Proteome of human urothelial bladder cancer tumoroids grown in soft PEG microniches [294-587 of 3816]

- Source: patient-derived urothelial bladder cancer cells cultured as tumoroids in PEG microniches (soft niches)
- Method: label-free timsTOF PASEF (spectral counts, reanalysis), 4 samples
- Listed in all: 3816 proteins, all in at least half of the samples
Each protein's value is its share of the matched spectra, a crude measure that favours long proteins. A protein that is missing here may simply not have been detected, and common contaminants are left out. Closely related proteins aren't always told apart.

- GFPT1: 700 ppm
- SGPL1: 700 ppm
- DCTN1: 700 ppm
- CTSD: 700 ppm
- STAU1: 690 ppm
- RPSA: 690 ppm
- FSCN1: 690 ppm
- BCAP31: 690 ppm
- KLC1: 690 ppm
- EPHX1: 690 ppm
- PTGS2: 690 ppm
- HNRNPH1: 690 ppm
- ATAD3A: 690 ppm
- NDUFS1: 680 ppm
- NOP58: 680 ppm
- DKC1: 680 ppm
- NUP205: 680 ppm
- EIF4G2: 680 ppm
- HNRNPUL2: 680 ppm
- PSME1: 670 ppm
- ACADVL: 670 ppm
- TFRC: 670 ppm
- IPO5: 670 ppm
- SAMHD1: 660 ppm
- CS: 660 ppm
- BASP1: 650 ppm
- LIMA1: 650 ppm
- LDHB: 650 ppm
- RPLP0: 650 ppm
- AKR1C2: 650 ppm
- EIF3E: 650 ppm
- TRIM29: 650 ppm
- PA2G4: 650 ppm
- IARS2: 650 ppm
- HCFC1: 650 ppm
- GSR: 650 ppm
- OPA1: 650 ppm
- ITGA6: 650 ppm
- POLR2B: 650 ppm
- AGPS: 650 ppm
- MSH6: 650 ppm
- TCP1: 640 ppm
- USP14: 640 ppm
- NOP2: 640 ppm
- MAPRE1: 640 ppm
- DHX30: 640 ppm
- TWF1: 640 ppm
- DUOX2: 640 ppm
- NIBAN2: 640 ppm
- CCT4: 630 ppm
- MACF1: 630 ppm
- NASP: 630 ppm
- ERO1A: 630 ppm
- ASPH: 630 ppm
- RPL7: 630 ppm
- SQOR: 630 ppm
- PABPC4: 630 ppm
- PHB1: 630 ppm
- GTF2I: 630 ppm
- KARS1: 630 ppm
- NARS1: 630 ppm
- PSMD12: 630 ppm
- RPN2: 630 ppm
- HSPB1: 630 ppm
- AHSA1: 630 ppm
- VAPA: 630 ppm
- VDAC1: 620 ppm
- ALDH2: 620 ppm
- GTPBP4: 620 ppm
- ABCD3: 620 ppm
- PSMD13: 620 ppm
- RPS4X: 620 ppm
- STRAP: 620 ppm
- ITGA2: 610 ppm
- SFN: 610 ppm
- GOT2: 610 ppm
- UQCRC2: 610 ppm
- CYFIP1: 610 ppm
- G3BP1: 610 ppm
- ITPR3: 610 ppm
- NAT10: 610 ppm
- PTGR1: 610 ppm
- RPS9: 610 ppm
- MX1: 610 ppm
- NOMO3: 610 ppm
- SMC4: 610 ppm
- PNPT1: 600 ppm
- TNKS1BP1: 600 ppm
- SPAG9: 600 ppm
- PPIB: 600 ppm
- SERPINB1: 600 ppm
- PRPF6: 600 ppm
- VPS35: 600 ppm
- LAMB3: 600 ppm
- UBA6: 600 ppm
- IFI16: 600 ppm
- ATP2B1: 590 ppm
- LONP1: 590 ppm
- POR: 590 ppm
- HNRNPA3: 590 ppm
- RNPEP: 590 ppm
- HNRNPUL1: 580 ppm
- SEPTIN7: 580 ppm
- MACROH2A1: 580 ppm
- SERBP1: 580 ppm
- DDX46: 580 ppm
- TMSB4X: 580 ppm
- NUDC: 580 ppm
- PPIA: 580 ppm
- LETM1: 580 ppm
- USO1: 580 ppm
- THRAP3: 580 ppm
- MYO1B: 580 ppm
- EEF1G: 580 ppm
- DDX18: 570 ppm
- DEK: 570 ppm
- SLC25A5: 560 ppm
- SEC31A: 560 ppm
- RAB14: 560 ppm
- DIAPH1: 560 ppm
- ALCAM: 560 ppm
- MOGS: 560 ppm
- CPOX: 560 ppm
- YWHAB: 560 ppm
- CSNK2A1: 560 ppm
- YWHAZ: 560 ppm
- EIF2A: 560 ppm
- CCT6A: 560 ppm
- SERPINH1: 560 ppm
- TPI1: 560 ppm
- WARS1: 560 ppm
- ECHS1: 550 ppm
- ZNF185: 540 ppm
- PES1: 540 ppm
- MDH2: 540 ppm
- AFG3L2: 540 ppm
- CALM1: 540 ppm
- AP2A1: 540 ppm
- NUP214: 540 ppm
- CYP2S1: 540 ppm
- AIFM1: 540 ppm
- PITPNB: 540 ppm
- HNRNPD: 540 ppm
- CSDE1: 540 ppm
- RPL10A: 540 ppm
- RAB1A: 540 ppm
- KLHDC7B: 540 ppm
- PPM1G: 540 ppm
- PSMC6: 540 ppm
- TMEM43: 540 ppm
- PTPN11: 540 ppm
- GPX2: 540 ppm
- RBM14: 540 ppm
- CTNND1: 540 ppm
- SLC25A3: 540 ppm
- CARS1: 540 ppm
- MCM5: 540 ppm
- NCLN: 540 ppm
- ANXA4: 540 ppm
- ABCF1: 540 ppm
- SNRNP70: 530 ppm
- LMAN1: 530 ppm
- SRP68: 530 ppm
- RTCB: 530 ppm
- TXNDC5: 530 ppm
- GMPS: 530 ppm
- MCM6: 530 ppm
- SERPINB5: 530 ppm
- RECQL: 530 ppm
- WDR36: 530 ppm
- LRRFIP1: 530 ppm
- DDX6: 530 ppm
- CCAR2: 530 ppm
- U2SURP: 530 ppm
- FDXR: 530 ppm
- ALDH18A1: 530 ppm
- SSRP1: 530 ppm
- NUP133: 530 ppm
- SUB1: 530 ppm
- PSMD6: 520 ppm
- KYNU: 520 ppm
- CBR1: 520 ppm
- CALR: 520 ppm
- ETFB: 520 ppm
- RPL17: 520 ppm
- CACYBP: 520 ppm
- SUPT5H: 520 ppm
- PSMA3: 520 ppm
- HDAC1: 520 ppm
- GSN: 520 ppm
- DDX39B: 520 ppm
- MTDH: 520 ppm
- RBM25: 520 ppm
- DDX24: 520 ppm
- PRPF40A: 520 ppm
- ECPAS: 520 ppm
- TRIM25: 510 ppm
- GOLGA3: 510 ppm
- FH: 510 ppm
- TCOF1: 510 ppm
- PTPN1: 510 ppm
- BCLAF1: 510 ppm
- EEF1D: 510 ppm
- NAA15: 510 ppm
- YBX3: 510 ppm
- TMED10: 510 ppm
- FARSA: 510 ppm
- SON: 510 ppm
- GOLGB1: 510 ppm
- DLD: 510 ppm
- EIF3F: 500 ppm
- HMGB1: 500 ppm
- RBMX: 500 ppm
- NUP93: 500 ppm
- SAFB: 500 ppm
- UGP2: 500 ppm
- LRRC59: 500 ppm
- EPS8L2: 500 ppm
- NCKAP1: 500 ppm
- SLC25A13: 500 ppm
- SLC25A24: 500 ppm
- NAP1L1: 500 ppm
- CYB5R3: 490 ppm
- ANXA10: 490 ppm
- DNM1L: 490 ppm
- RAB5C: 490 ppm
- DYNC1I2: 490 ppm
- KDM2A: 490 ppm
- ACTR3: 490 ppm
- SMCHD1: 490 ppm
- PPL: 490 ppm
- INF2: 490 ppm
- DNAJA1: 490 ppm
- ATP5PB: 490 ppm
- ALDH7A1: 490 ppm
- SAE1: 490 ppm
- GSS: 490 ppm
- ACIN1: 490 ppm
- SART3: 490 ppm
- EIF4B: 490 ppm
- ANXA3: 490 ppm
- STT3A: 490 ppm
- ACAA2: 490 ppm
- FBL: 480 ppm
- PNN: 480 ppm
- CNDP2: 480 ppm
- EIF2S3: 480 ppm
- ACOX1: 480 ppm
- CHP1: 480 ppm
- RALY: 480 ppm
- CAPZA1: 480 ppm
- SERPINB6: 480 ppm
- WDR3: 480 ppm
- ASCC3: 470 ppm
- ALDH3A1: 470 ppm
- HEATR1: 470 ppm
- RPLP2: 470 ppm
- NDUFA9: 470 ppm
- MYL12B: 470 ppm
- GOLGA4: 470 ppm
- SCP2: 470 ppm
- FUBP3: 470 ppm
- RAB7A: 470 ppm
- IPO7: 470 ppm
- PSMA1: 470 ppm
- EPB41L1: 470 ppm
- EDC4: 470 ppm
- ANXA5: 470 ppm
- PLA2G4A: 470 ppm
- PPA1: 470 ppm
- LMAN2: 470 ppm
- RRP12: 470 ppm
- UBA2: 470 ppm
- NUP98: 470 ppm
- PLOD2: 470 ppm
- RPL7A: 470 ppm
- DNM2: 470 ppm
- ETF1: 470 ppm
- UFL1: 470 ppm
- AP1M2: 470 ppm
- GARS1: 470 ppm
- GLRX3: 470 ppm
- SEC24C: 470 ppm
- ADNP: 470 ppm
- CNP: 470 ppm
- LASP1: 460 ppm
- NME2: 460 ppm
- ITGA3: 460 ppm
- SRRT: 460 ppm
- SDHA: 460 ppm
- OXCT1: 460 ppm
- CALU: 460 ppm
- HNRNPAB: 460 ppm
- UQCRC1: 460 ppm